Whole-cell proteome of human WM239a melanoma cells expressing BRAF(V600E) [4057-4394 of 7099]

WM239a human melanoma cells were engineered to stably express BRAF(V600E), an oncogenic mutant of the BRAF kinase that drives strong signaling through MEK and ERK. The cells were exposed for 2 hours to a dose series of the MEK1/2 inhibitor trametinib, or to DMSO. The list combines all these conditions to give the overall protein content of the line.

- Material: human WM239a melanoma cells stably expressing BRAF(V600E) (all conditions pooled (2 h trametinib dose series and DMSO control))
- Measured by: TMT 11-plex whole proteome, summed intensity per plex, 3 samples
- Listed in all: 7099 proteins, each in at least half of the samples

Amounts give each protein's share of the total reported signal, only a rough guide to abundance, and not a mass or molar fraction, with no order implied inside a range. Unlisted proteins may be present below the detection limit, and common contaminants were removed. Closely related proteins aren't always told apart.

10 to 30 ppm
- ABCB8
- ACBD6
- ACSS2
- AFAP1
- ALG6
- ANAPC1
- APOBEC3C
- ARHGEF18
- ARL2BP
- ARPIN
- ATG9A
- B3GLCT
- BCKDHA
- BOLA3
- BRCC3
- C19orf25
- CAPN7
- CBLB
- CCDC59
- CD151
- CDKAL1
- CDS2
- CFAP298
- CHAF1B
- CHM
- CNTRL
- CRYBG3
- DAB2IP
- DCTN5
- DEGS1
- DERL2
- DHRS3
- DLX1
- DNAJB2
- DSG2
- EEF1A2
- EI24
- EPN2
- ERI1
- FABP3
- FARS2
- FLAD1
- FMC1
- FOLH1/FOLH1B
- GNPDA2
- GPATCH11
- HMGN4
- INTS9
- IRS1
- IRS2
- KBTBD2
- KDSR
- L2HGDH
- LLGL1
- LPCAT3
- LSAMP
- LYN
- LYSMD2
- MAN2C1
- MAPKAPK5
- MCM3AP
- MED4
- MED8
- MEF2D
- METTL3
- MFSD10
- MGAT2
- MLLT1
- MRM1
- MRPL10
- MRPL54
- MTG1
- MVB12A
- NADK2
- NCBP2
- NDUFA11
- NDUFC1
- NECAP1
- NUBPL
- NUDT16
- NUDT19
- OGFR
- PAK1
- PANK2
- PARD3
- PCDH7
- PGGT1B
- PHF14
- PHF23
- PHLDA2
- PIP4K2A
- POLR1G
- POLR3E
- POMK
- POP7
- PPIL2
- PRCC
- PTPN14
- PUDP
- PYCR3
- RAB2B
- RABL3
- RASA2
- RBPJ
- REEP4
- RIPOR1
- RPS6KB1
- RRAGA/RRAGB
- RSBN1
- SAP30
- SBF1
- SFSWAP
- SLC23A2
- SLC43A3
- SLC4A7
- SMAD2
- SMIM20
- SPRYD7
- SS18
- SSH1
- STK38
- STRA6
- SUPV3L1
- SYVN1
- SZRD1
- TAP1
- TAP2
- TBX2
- TERF2
- TIMM17B
- TMA16
- TMED3
- TMEM38B
- TMEM59
- TOM1
- TRAF6
- TRIM27
- TTC9C
- TTI1
- TTYH2
- TUBB8
- TXLNG
- UBAC2
- UBE2J1
- UBP1
- UPF2
- UVRAG
- VMA12
- VPS37A
- VPS37B
- WDR11
- WDR45B
- WDR48
- XPC
- YIF1B
- YIPF6
- ZFAND1
- ZMAT2
- ZNF148
- ZNF518B

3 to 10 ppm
- ADA
- ADAM17
- ADAM23
- AGAP1
- AGPAT1
- ALDH1A2/ALDH2
- ALDOC
- ANAPC2
- ANKH
- ANKRD13A
- APOL2
- ASDURF
- ATRAID
- ATXN7L3B
- BAZ2A
- BCAR1
- BCKDHB
- C2orf49
- CAPS
- CARD19
- CASC3
- CDK17
- CDK5RAP2
- CIAO2A
- CMTM6
- COA4
- COMMD10
- COMMD8
- COQ3
- COX16
- CTDSPL2
- CWF19L1
- D2HGDH
- DCAF8
- DDX59
- DIAPH3
- DMXL1
- DNAAF10
- DNAJB12
- DYRK1A
- ECM1
- EEF2K
- EHMT1
- EPB41
- ERBB3
- ERF
- ERG28
- ERGIC2
- FADS1
- FAM111A
- FUCA1
- FZD7
- GALT
- GFM2
- GLTP
- GTF2H2C/GTF2H2
- HDAC3
- HGH1
- HMCES
- HPF1
- HSBP1
- IFIH1
- INIP
- INPP5K
- INTS11
- IRF3
- KDM5C
- KTI12
- LLPH
- LYRM4
- MAFG
- MAP4K5
- MAPRE3
- MBOAT1
- MDP1
- MEAK7
- METTL26
- METTL5
- MICALL2
- MLF2
- MMADHC
- MRPL33
- MZT2B
- N4BP1
- NCOR1
- NFKB2
- NHLRC3
- NQO2
- NRGN
- NSRP1
- NUBP2
- NUDT12
- OARD1
- OXR1
- PAAF1
- PARL
- PCBD1
- PCBP4
- PCNT
- PDF
- PECR
- PEX3
- PGK2
- PHF2
- PI4KB
- PIEZO1
- PIP5K1A
- PKD2
- PLXNB3
- POLA2
- POLR1F
- POLR3B
- POM121
- PPOX
- PRPF39
- PSMB9
- PTCD1
- PTDSS1
- PTGR2
- RAD51
- RB1CC1
- RELL1
- RFX1
- RMND1
- ROMO1
- RPS19BP1
- RRP36
- RRP7A
- RSF1
- SAMD4B
- SCAF1
- SDHC
- SFT2D3
- SGK1
- SGPL1
- SLC6A15
- SMARCA1
- SMC5
- SMC6
- SNRNP27
- SP1
- SPIN1
- SSNA1
- STRBP
- SURF1
- SYNJ1
- TAMM41
- TANK
- TBC1D17
- TCF25
- TEAD1
- TIMM22
- TIMM23/TIMM23B
- TIMM29
- TIMP1
- TNS2
- TOM1L1
- TOM1L2
- TPRG1L
- TRABD
- TRAPPC11
- TRAPPC2L
- TRIM5
- TRIM56
- TTC39C
- UBAP1
- UBR2
- UBR3
- UBXN6
- UEVLD
- URI1
- USP11
- USP3
- USP40
- WASH3P/WASH2P/WASHC1
- ZEB2
- ZGPAT
- ZNF687